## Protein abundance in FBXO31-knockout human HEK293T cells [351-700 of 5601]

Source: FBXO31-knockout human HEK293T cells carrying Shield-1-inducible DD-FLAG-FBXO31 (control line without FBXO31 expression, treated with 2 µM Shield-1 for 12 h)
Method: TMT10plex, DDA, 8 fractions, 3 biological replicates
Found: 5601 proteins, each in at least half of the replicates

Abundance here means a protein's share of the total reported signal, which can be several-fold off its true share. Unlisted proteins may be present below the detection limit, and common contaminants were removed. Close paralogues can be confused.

Small ribosomal subunit protein eS19 (RPS19) [570 ppm]
Pre-mRNA-processing factor 6 (PRPF6) [570 ppm]
Peroxiredoxin-2 (PRDX2) [570 ppm]
14-3-3 protein gamma (YWHAG) [570 ppm]
Hepatoma-derived growth factor (HDGF) [570 ppm]
Double-stranded RNA-binding protein Staufen homolog 1 (STAU1) [570 ppm]
Histone H1.4 (H1-4) [570 ppm]
F-actin-capping protein subunit beta (CAPZB) [570 ppm]
Asparagine synthetase [glutamine-hydrolyzing] (ASNS) [560 ppm]
26S proteasome regulatory subunit 7 (PSMC2) [560 ppm]
Citrate synthase, mitochondrial (CS) [560 ppm]
Putative RNA-binding protein Luc7-like 2 (LUC7L2) [560 ppm]
Hexokinase-1 (HK1) [560 ppm]
Pre-mRNA-processing factor 19 (PRPF19) [560 ppm]
Heterogeneous nuclear ribonucleoprotein R (HNRNPR) [560 ppm]
Gem-associated protein 5 (GEMIN5) [560 ppm]
DNA replication licensing factor MCM5 (MCM5) [560 ppm]
Transferrin receptor protein 1 (TFRC) [560 ppm]
DNA mismatch repair protein Msh2 (MSH2) [560 ppm]
Coatomer subunit beta (COPB1) [560 ppm]
Delta-1-pyrroline-5-carboxylate synthase (ALDH18A1) [550 ppm]
Acidic leucine-rich nuclear phosphoprotein 32 family member A (ANP32A) [550 ppm]
Elongation factor 1-beta (EEF1B2) [550 ppm]
CCR4-NOT transcription complex subunit 1 (CNOT1) [550 ppm]
U1 small nuclear ribonucleoprotein 70 kDa (SNRNP70) [550 ppm]
Serine hydroxymethyltransferase, mitochondrial (SHMT2) [550 ppm]
E3 ubiquitin-protein ligase BRE1A (RNF20) [550 ppm]
Probable ATP-dependent RNA helicase DDX23 (DDX23) [550 ppm]
Pre-mRNA-processing factor 40 homolog A (PRPF40A) [540 ppm]
Large ribosomal subunit protein uL1 (RPL10A) [540 ppm]
Protein PRRC2A (PRRC2A) [540 ppm]
Activated RNA polymerase II transcriptional coactivator p15 (SUB1) [540 ppm]
Nipped-B-like protein (NIPBL) [540 ppm]
Large ribosomal subunit protein uL24 (RPL26) [540 ppm]
RNA cytosine C(5)-methyltransferase NSUN2 (NSUN2) [540 ppm]
Non-histone chromosomal protein HMG-17 (HMGN2) [540 ppm]
Hsp90 co-chaperone Cdc37 (CDC37) [540 ppm]
Serine-threonine kinase receptor-associated protein (STRAP) [540 ppm]
Alpha-taxilin (TXLNA) [540 ppm]
C-Jun-amino-terminal kinase-interacting protein 4 (SPAG9) [540 ppm]
Metastasis-associated protein MTA2 (MTA2) [540 ppm]
RNA-binding protein 25 (RBM25) [530 ppm]
Nucleolar transcription factor 1 (UBTF) [530 ppm]
Hsc70-interacting protein (ST13) [530 ppm]
Laminin subunit beta-1 (LAMB1) [530 ppm]
Poly(U)-binding-splicing factor PUF60 (PUF60) [530 ppm]
Transcription factor BTF3 (BTF3) [530 ppm]
Parkinson disease protein 7 (PARK7) [520 ppm]
Radixin (RDX) [520 ppm]
Lamina-associated polypeptide 2, isoform alpha (TMPO) [520 ppm]
Structural maintenance of chromosomes flexible hinge domain-containing protein 1 (SMCHD1) [520 ppm]
Cell division cycle 5-like protein (CDC5L) [520 ppm]
Glucosidase 2 subunit beta (PRKCSH) [520 ppm]
Kinesin-like protein KIF11 (KIF11) [520 ppm]
Large ribosomal subunit protein uL10 (RPLP0) [520 ppm]
Eukaryotic initiation factor 4A-III (EIF4A3) [520 ppm]
Scaffold attachment factor B1 (SAFB) [520 ppm]
Prohibitin 1 (PHB1) [520 ppm]
Insulin-degrading enzyme (IDE) [520 ppm]
SWI/SNF complex subunit SMARCC2 (SMARCC2) [520 ppm]
Transcription elongation factor SPT6 (SUPT6H) [520 ppm]
Src substrate cortactin (CTTN) [520 ppm]
DNA polymerase alpha catalytic subunit (POLA1) [520 ppm]
Cell cycle and apoptosis regulator protein 2 (CCAR2) [510 ppm]
Ankyrin repeat and KH domain-containing protein 1 (ANKHD1) [510 ppm]
LIM domain and actin-binding protein 1 (LIMA1) [510 ppm]
Large ribosomal subunit protein eL33 (RPL35A) [510 ppm]
Proteasome adapter and scaffold protein ECM29 (ECPAS) [510 ppm]
Eukaryotic translation initiation factor 2 subunit 1 (EIF2S1) [510 ppm]
GTP-binding nuclear protein Ran (RAN) [510 ppm]
Carbonyl reductase [NADPH] 1 (CBR1) [510 ppm]
Acetyl-CoA acetyltransferase, mitochondrial (ACAT1) [500 ppm]
Signal recognition particle subunit SRP68 (SRP68) [500 ppm]
Moesin (MSN) [500 ppm]
Rho GDP-dissociation inhibitor 1 (ARHGDIA) [500 ppm]
RuvB-like 1 (RUVBL1) [500 ppm]
Condensin complex subunit 1 (NCAPD2) [500 ppm]
Serine/threonine-protein phosphatase 2A 65 kDa regulatory subunit A alpha isoform (PPP2R1A) [500 ppm]
Superkiller complex protein 3 (SKIC3) [500 ppm]
Host cell factor 1 (HCFC1) [500 ppm]
Lymphoid-specific helicase (HELLS) [500 ppm]
Small ribosomal subunit protein eS7 (RPS7) [500 ppm]
H/ACA ribonucleoprotein complex subunit DKC1 (DKC1) [500 ppm]
Ras GTPase-activating-like protein IQGAP2 (IQGAP2) [500 ppm]
Transaldolase (TALDO1) [500 ppm]
Nucleolar protein 56 (NOP56) [500 ppm]
Nucleolar complex protein 3 homolog (NOC3L) [500 ppm]
26S proteasome regulatory subunit 6A (PSMC3) [500 ppm]
Calmodulin-3 (CALM3) [500 ppm]
Nuclear pore complex protein Nup155 (NUP155) [500 ppm]
E3 ubiquitin-protein ligase HECTD1 (HECTD1) [500 ppm]
Signal recognition particle subunit SRP54 (SRP54) [500 ppm]
Non-selective voltage-gated ion channel VDAC2 (VDAC2) [500 ppm]
Eukaryotic translation initiation factor 3 subunit H (EIF3H) [500 ppm]
Large ribosomal subunit protein eL15 (RPL15) [500 ppm]
Annexin A5 (ANXA5) [490 ppm]
Small ribosomal subunit protein uS13 (RPS18) [490 ppm]
Activating signal cointegrator 1 complex subunit 3 (ASCC3) [490 ppm]
Lysine--tRNA ligase (KARS1) [490 ppm]
Enoyl-CoA hydratase, mitochondrial (ECHS1) [490 ppm]
Inosine-5'-monophosphate dehydrogenase 2 (IMPDH2) [490 ppm]
CD2-associated protein (CD2AP) [490 ppm]
Nuclear pore complex protein Nup153 (NUP153) [490 ppm]
Small nuclear ribonucleoprotein Sm D2 (SNRPD2) [490 ppm]
Myosin light polypeptide 6 (MYL6) [490 ppm]
Transcription factor A, mitochondrial (TFAM) [490 ppm]
KH domain-containing, RNA-binding, signal transduction-associated protein 1 (KHDRBS1) [490 ppm]
Eukaryotic translation initiation factor 3 subunit G (EIF3G) [490 ppm]
SWI/SNF-related matrix-associated actin-dependent regulator of chromatin subfamily A member 4 (SMARCA4) [490 ppm]
Eukaryotic peptide chain release factor GTP-binding subunit ERF3A (GSPT1) [490 ppm]
Heterogeneous nuclear ribonucleoprotein U-like protein 1 (HNRNPUL1) [490 ppm]
Replication protein A 70 kDa DNA-binding subunit (RPA1) [490 ppm]
RRP12-like protein (RRP12) [490 ppm]
Inorganic pyrophosphatase (PPA1) [490 ppm]
Sorting nexin-2 (SNX2) [480 ppm]
Probable ATP-dependent RNA helicase DDX27 (DDX27) [480 ppm]
Large ribosomal subunit protein uL2 (RPL8) [480 ppm]
Utrophin (UTRN) [480 ppm]
Adenylyl cyclase-associated protein 1 (CAP1) [480 ppm]
WD repeat-containing protein 1 (WDR1) [480 ppm]
Ribosomal RNA processing protein 1 homolog B (RRP1B) [480 ppm]
CTP synthase 1 (CTPS1) [480 ppm]
Ubiquitin-associated protein 2-like (UBAP2L) [480 ppm]
High mobility group protein B2 (HMGB2) [480 ppm]
Activator of 90 kDa heat shock protein ATPase homolog 1 (AHSA1) [480 ppm]
ATP-binding cassette sub-family F member 2 (ABCF2) [480 ppm]
Insulin-like growth factor 2 mRNA-binding protein 3 (IGF2BP3) [480 ppm]
Bromodomain adjacent to zinc finger domain protein 1A (BAZ1A) [480 ppm]
Obg-like ATPase 1 (OLA1) [470 ppm]
Large ribosomal subunit protein eL27 (RPL27) [470 ppm]
TATA-binding protein-associated factor 2N (TAF15) [470 ppm]
Dynamin-2 (DNM2) [470 ppm]
NF-kappa-B-repressing factor (NKRF) [470 ppm]
Asparagine--tRNA ligase, cytoplasmic (NARS1) [470 ppm]
Peroxiredoxin-6 (PRDX6) [470 ppm]
Eukaryotic translation initiation factor 2 subunit 3 (EIF2S3) [470 ppm]
General vesicular transport factor p115 (USO1) [470 ppm]
Eukaryotic translation initiation factor 3 subunit E (EIF3E) [470 ppm]
Afadin (AFDN) [460 ppm]
SEC23-interacting protein (SEC23IP) [460 ppm]
Keratin, type I cytoskeletal 19 (KRT19) [460 ppm]
Nuclear pore complex protein Nup214 (NUP214) [460 ppm]
RNA cytidine acetyltransferase (NAT10) [460 ppm]
Exosome complex component 10 (EXOSC10) [460 ppm]
Nuclear pore complex protein Nup205 (NUP205) [460 ppm]
Protein phosphatase 1 regulatory subunit 12A (PPP1R12A) [460 ppm]
Eukaryotic translation initiation factor 3 subunit D (EIF3D) [460 ppm]
GTP-binding protein 4 (GTPBP4) [460 ppm]
Cullin-1 (CUL1) [460 ppm]
Ataxin-2-like protein (ATXN2L) [460 ppm]
Pericentriolar material 1 protein (PCM1) [450 ppm]
Zinc finger protein 638 (ZNF638) [450 ppm]
Zinc finger CCCH domain-containing protein 15 (ZC3H15) [450 ppm]
Kinesin light chain 2 (KLC2) [450 ppm]
AP-2 complex subunit beta (AP2B1) [450 ppm]
rRNA 2'-O-methyltransferase fibrillarin (FBL) [450 ppm]
Cyclin-dependent kinase 1 (CDK1) [450 ppm]
DNA-directed RNA polymerase II subunit RPB2 (POLR2B) [450 ppm]
Delta(14)-sterol reductase LBR (LBR) [450 ppm]
26S proteasome regulatory subunit 6B (PSMC4) [450 ppm]
Phenylalanine--tRNA ligase beta subunit (FARSB) [450 ppm]
Signal recognition particle subunit SRP72 (SRP72) [450 ppm]
Non-histone chromosomal protein HMG-14 (HMGN1) [450 ppm]
Pescadillo homolog (PES1) [450 ppm]
Exportin-7 (XPO7) [450 ppm]
eIF5-mimic protein 2 (BZW1) [440 ppm]
Plastin-2 (LCP1) [440 ppm]
ATP-dependent RNA helicase DDX54 (DDX54) [440 ppm]
Polypyrimidine tract-binding protein 1 (PTBP1) [440 ppm]
Dynamin-1-like protein (DNM1L) [440 ppm]
Transgelin-2 (TAGLN2) [440 ppm]
Chromosome-associated kinesin KIF4A (KIF4A) [440 ppm]
Rab3 GTPase-activating protein non-catalytic subunit (RAB3GAP2) [440 ppm]
Phosphatidylethanolamine-binding protein 1 (PEBP1) [440 ppm]
Importin subunit alpha-1 (KPNA2) [440 ppm]
Heterogeneous nuclear ribonucleoprotein U-like protein 2 (HNRNPUL2) [440 ppm]
Tryptophan--tRNA ligase, cytoplasmic (WARS1) [440 ppm]
Microtubule-associated protein RP/EB family member 1 (MAPRE1) [440 ppm]
Phosphoglucomutase-1 (PGM1) [440 ppm]
Histone deacetylase 2 (HDAC2) [440 ppm]
SUMO-activating enzyme subunit 1 (SAE1) [440 ppm]
Proteasome subunit alpha type-7 (PSMA7) [440 ppm]
Small ribosomal subunit protein uS17 (RPS11) [430 ppm]
Helicase MOV-10 (MOV10) [430 ppm]
U4/U6.U5 tri-snRNP-associated protein 1 (SART1) [430 ppm]
Ornithine aminotransferase, mitochondrial (OAT) [430 ppm]
Presequence protease, mitochondrial (PITRM1) [430 ppm]
Protein arginine N-methyltransferase 1 (PRMT1) [430 ppm]
Catenin alpha-1 (CTNNA1) [430 ppm]
Peptidyl-prolyl cis-trans isomerase FKBP5 (FKBP5) [430 ppm]
17S U2 SnRNP complex component HTATSF1 (HTATSF1) [430 ppm]
Protein unc-45 homolog A (UNC45A) [430 ppm]
Dihydrolipoyl dehydrogenase, mitochondrial (DLD) [430 ppm]
Phosphopentomutase (PGM2) [430 ppm]
ATP-dependent clpX-like chaperone, mitochondrial (CLPX) [430 ppm]
Interleukin enhancer-binding factor 2 (ILF2) [430 ppm]
Translationally-controlled tumor protein (TPT1) [420 ppm]
Eukaryotic peptide chain release factor subunit 1 (ETF1) [420 ppm]
26S proteasome non-ATPase regulatory subunit 6 (PSMD6) [420 ppm]
mRNA turnover protein 4 homolog (MRTO4) [420 ppm]
Cell division cycle and apoptosis regulator protein 1 (CCAR1) [420 ppm]
Protein transport protein Sec31A (SEC31A) [420 ppm]
Centrosomal protein of 170 kDa (CEP170) [420 ppm]
GTPase-activating protein and VPS9 domain-containing protein 1 (GAPVD1) [420 ppm]
Mitochondrial import inner membrane translocase subunit TIM44 (TIMM44) [420 ppm]
U4/U6 small nuclear ribonucleoprotein Prp3 (PRPF3) [420 ppm]
Large ribosomal subunit protein eL30 (RPL30) [420 ppm]
DnaJ homolog subfamily A member 1 (DNAJA1) [420 ppm]
Glucose-6-phosphate 1-dehydrogenase (G6PD) [420 ppm]
SAP domain-containing ribonucleoprotein (SARNP) [420 ppm]
Signal recognition particle receptor subunit alpha (SRPRA) [420 ppm]
Ankycorbin (RAI14) [420 ppm]
Mitochondrial import receptor subunit TOM70 (TOMM70) [420 ppm]
WW domain-binding protein 11 (WBP11) [420 ppm]
Probable rRNA-processing protein EBP2 (EBNA1BP2) [420 ppm]
Protein Red (IK) [420 ppm]
Copine-3 (CPNE3) [420 ppm]
Exportin-5 (XPO5) [420 ppm]
Histone-binding protein RBBP7 (RBBP7) [420 ppm]
Aspartate aminotransferase, cytoplasmic (GOT1) [420 ppm]
Phosphatidylinositol transfer protein beta isoform (PITPNB) [410 ppm]
Peptidyl-prolyl cis-trans isomerase FKBP3 (FKBP3) [410 ppm]
28 kDa heat- and acid-stable phosphoprotein (PDAP1) [410 ppm]
Nucleosome-remodeling factor subunit BPTF (BPTF) [410 ppm]
Crooked neck-like protein 1 (CRNKL1) [410 ppm]
Calumenin (CALU) [410 ppm]
Acetyl-CoA carboxylase 1 (ACACA) [410 ppm]
Unconventional myosin-Ib (MYO1B) [410 ppm]
THO complex subunit 2 (THOC2) [410 ppm]
eIF5-mimic protein 1 (BZW2) [410 ppm]
RNA-binding protein Raly (RALY) [410 ppm]
Ubiquitin carboxyl-terminal hydrolase 14 (USP14) [410 ppm]
Ran-specific GTPase-activating protein (RANBP1) [410 ppm]
Dystonin (DST) [410 ppm]
UV excision repair protein RAD23 homolog B (RAD23B) [410 ppm]
pre-rRNA 2'-O-ribose RNA methyltransferase FTSJ3 (FTSJ3) [410 ppm]
Prefoldin subunit 3 (VBP1) [410 ppm]
Splicing factor 3A subunit 3 (SF3A3) [410 ppm]
Keratin, type I cytoskeletal 18 (KRT18) [410 ppm]
Poly(rC)-binding protein 2 (PCBP2) [410 ppm]
PH-interacting protein (PHIP) [410 ppm]
Cullin-2 (CUL2) [410 ppm]
Serine/arginine-rich splicing factor 4 (SRSF4) [410 ppm]
Mitotic checkpoint protein BUB3 (BUB3) [400 ppm]
Nck-associated protein 1 (NCKAP1) [400 ppm]
Septin-9 (SEPTIN9) [400 ppm]
Cytosolic acyl coenzyme A thioester hydrolase (ACOT7) [400 ppm]
ATP-dependent 6-phosphofructokinase, platelet type (PFKP) [400 ppm]
Fanconi anemia group I protein (FANCI) [400 ppm]
DNA topoisomerase 2-beta (TOP2B) [400 ppm]
Serine/arginine-rich splicing factor 3 (SRSF3) [400 ppm]
Zinc finger CCCH-type antiviral protein 1 (ZC3HAV1) [400 ppm]
Clathrin interactor 1 (CLINT1) [400 ppm]
Protein ERGIC-53 (LMAN1) [400 ppm]
ATP-dependent RNA helicase DDX24 (DDX24) [400 ppm]
Protein disulfide-isomerase A6 (PDIA6) [400 ppm]
Heterogeneous nuclear ribonucleoprotein A3 (HNRNPA3) [400 ppm]
U3 small nucleolar RNA-associated protein 14 homolog A (UTP14A) [400 ppm]
Nuclear pore complex protein Nup98-Nup96 (NUP98) [390 ppm]
Protein SGT1 homolog (SUGT1) [390 ppm]
Glutaredoxin-3 (GLRX3) [390 ppm]
Alpha-actinin-1 (ACTN1) [390 ppm]
Regulator of chromosome condensation (RCC1) [390 ppm]
Ubiquitin carboxyl-terminal hydrolase 7 (USP7) [390 ppm]
Large ribosomal subunit protein eL31 (RPL31) [390 ppm]
Ras-related protein Rab-7a (RAB7A) [390 ppm]
Phosphoserine aminotransferase (PSAT1) [390 ppm]
General transcription factor 3C polypeptide 1 (GTF3C1) [390 ppm]
Probable ATP-dependent RNA helicase DDX6 (DDX6) [390 ppm]
Ribosome maturation protein SBDS (SBDS) [390 ppm]
Heterogeneous nuclear ribonucleoprotein A/B (HNRNPAB) [390 ppm]
26S proteasome regulatory subunit 8 (PSMC5) [390 ppm]
Eukaryotic translation initiation factor 2 subunit 2 (EIF2S2) [390 ppm]
Nucleolar complex protein 2 homolog (NOC2L) [390 ppm]
Large ribosomal subunit protein uL29 (RPL35) [390 ppm]
Nuclear pore complex protein Nup133 (NUP133) [390 ppm]
Apoptosis-inducing factor 1, mitochondrial (AIFM1) [390 ppm]
Alpha-internexin (INA) [390 ppm]
Cytoplasmic dynein 1 light intermediate chain 1 (DYNC1LI1) [390 ppm]
Spliceosome associated factor 3, U4/U6 recycling protein (SART3) [390 ppm]
Tubulin-specific chaperone E (TBCE) [390 ppm]
RNA-binding protein 34 (RBM34) [390 ppm]
Small ribosomal subunit protein uS8 (RPS15A) [390 ppm]
Serine/threonine-protein kinase WNK1 (WNK1) [390 ppm]
Small ribosomal subunit protein eS25 (RPS25) [390 ppm]
Proteasome subunit alpha type-3 (PSMA3) [390 ppm]
26S proteasome non-ATPase regulatory subunit 13 (PSMD13) [390 ppm]
RNA polymerase II-associated protein 3 (RPAP3) [390 ppm]
Large ribosomal subunit protein eL32 (RPL32) [380 ppm]
Guanine nucleotide-binding protein-like 3 (GNL3) [380 ppm]
Serpin H1 (SERPINH1) [380 ppm]
Small ribosomal subunit protein uS19 (RPS15) [380 ppm]
Large ribosomal subunit protein uL11 (RPL12) [380 ppm]
Monofunctional C1-tetrahydrofolate synthase, mitochondrial (MTHFD1L) [380 ppm]
RNA-binding protein FUS (FUS) [380 ppm]
Large ribosomal subunit protein eL18 (RPL18) [380 ppm]
Peptidyl-prolyl cis-trans isomerase D (PPID) [380 ppm]
26S proteasome regulatory subunit 10B (PSMC6) [380 ppm]
Phosphoribosylformylglycinamidine synthase (PFAS) [380 ppm]
S-adenosylmethionine synthase isoform type-2 (MAT2A) [380 ppm]
DnaJ homolog subfamily C member 8 (DNAJC8) [380 ppm]
Golgi-specific brefeldin A-resistance guanine nucleotide exchange factor 1 (GBF1) [380 ppm]
ATP-dependent RNA helicase DHX29 (DHX29) [380 ppm]
Endoplasmic reticulum resident protein 29 (ERP29) [380 ppm]
Double-strand break repair protein MRE11 (MRE11) [380 ppm]
Carboxypeptidase D (CPD) [380 ppm]
Glutathione S-transferase omega-1 (GSTO1) [380 ppm]
26S proteasome non-ATPase regulatory subunit 12 (PSMD12) [380 ppm]
E3 ubiquitin-protein ligase RBBP6 (RBBP6) [380 ppm]
Protein transport protein Sec16A (SEC16A) [370 ppm]
Proteasome subunit alpha type-4 (PSMA4) [370 ppm]
Inositol-3-phosphate synthase 1 (ISYNA1) [370 ppm]
Synapse-associated protein 1 (SYAP1) [370 ppm]
Elongation factor 1-delta (EEF1D) [370 ppm]
Flap endonuclease 1 (FEN1) [370 ppm]
Sodium/potassium-transporting ATPase subunit beta-3 (ATP1B3) [370 ppm]
Integrin beta-1 (ITGB1) [370 ppm]
Histone H1.10 (H1-10) [370 ppm]
Fumarate hydratase, mitochondrial (FH) [370 ppm]
Aminoacyl tRNA synthase complex-interacting multifunctional protein 1 (AIMP1) [370 ppm]
Spartin (SPART) [370 ppm]
Small ribosomal subunit protein mS22 (MRPS22) [370 ppm]
ATP synthase peripheral stalk subunit OSCP, mitochondrial (ATP5PO) [370 ppm]
Serine/threonine-protein kinase VRK1 (VRK1) [370 ppm]
UDP-N-acetylglucosamine--peptide N-acetylglucosaminyltransferase 110 kDa subunit (OGT) [370 ppm]
ATP synthase F(1) complex subunit gamma, mitochondrial (ATP5F1C) [370 ppm]
U1 small nuclear ribonucleoprotein A (SNRPA) [370 ppm]
RNA-binding protein 26 (RBM26) [370 ppm]
Polyribonucleotide nucleotidyltransferase 1, mitochondrial (PNPT1) [370 ppm]
E3 ubiquitin-protein ligase UBR5 (UBR5) [370 ppm]
Coatomer subunit delta (ARCN1) [370 ppm]
Coatomer subunit gamma-1 (COPG1) [370 ppm]
Protein polybromo-1 (PBRM1) [370 ppm]
THO complex subunit 4 (ALYREF) [370 ppm]
Medium-chain specific acyl-CoA dehydrogenase, mitochondrial (ACADM) [370 ppm]
Nucleolar GTP-binding protein 2 (GNL2) [370 ppm]
Mediator of DNA damage checkpoint protein 1 (MDC1) [360 ppm]
Kinesin-like protein KIF1A (KIF1A) [360 ppm]
ATP-dependent DNA helicase Q1 (RECQL) [360 ppm]
Eukaryotic translation initiation factor 3 subunit I (EIF3I) [360 ppm]
Exosome complex exonuclease RRP44 (DIS3) [360 ppm]
Hepatoma-derived growth factor-related protein 2 (HDGFL2) [360 ppm]
RNA polymerase-associated protein CTR9 homolog (CTR9) [360 ppm]
Caldesmon (CALD1) [360 ppm]
Lon protease homolog, mitochondrial (LONP1) [360 ppm]
Large ribosomal subunit protein eL24 (RPL24) [360 ppm]
Protein enabled homolog (ENAH) [360 ppm]
Dipeptidyl peptidase 3 (DPP3) [360 ppm]
Ribosome biogenesis protein BMS1 homolog (BMS1) [360 ppm]
Plasma membrane calcium-transporting ATPase 1 (ATP2B1) [360 ppm]